COL6A1 (Collagen alpha-1(VI) chain) in Macaca mulatta

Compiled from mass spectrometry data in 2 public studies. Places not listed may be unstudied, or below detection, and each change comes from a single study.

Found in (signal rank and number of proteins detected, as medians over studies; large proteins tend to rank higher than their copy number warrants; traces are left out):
- cerebrospinal fluid: rank 140 of 750 (1 study)

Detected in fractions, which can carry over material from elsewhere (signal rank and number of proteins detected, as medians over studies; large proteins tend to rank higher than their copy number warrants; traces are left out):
- amniotic fluid, depleted of abundant proteins: rank 120 of 1300 (1 study)

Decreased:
- albumin-depleted amniotic fluid from pregnant rhesus macaques; gestation day 110 vs day 85: 2.1-fold (n=7)
- albumin-depleted amniotic fluid from pregnant rhesus macaques; gestation day 135 vs day 85: 2.9-fold (n=7)
- albumin-depleted amniotic fluid from pregnant rhesus macaques; gestation day 135 vs day 110: 1.4-fold (n=7)